# Os11g0291000 protein (Os11g0291000) in Oryza sativa

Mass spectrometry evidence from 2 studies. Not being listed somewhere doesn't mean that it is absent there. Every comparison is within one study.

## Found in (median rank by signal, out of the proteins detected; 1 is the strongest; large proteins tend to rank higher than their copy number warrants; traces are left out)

- shoot; rank 1600 of 4300 (1 study)
- shoot (Oryza sativa with Rhizoctonia solani); rank 1800 of 4300 (1 study)

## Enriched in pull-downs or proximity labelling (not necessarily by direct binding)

- pull-down from GPX1-overexpressing line vs wild type, in pull-downs from native extracts of 2-week-old rice seedlings: 2.9x (n=3)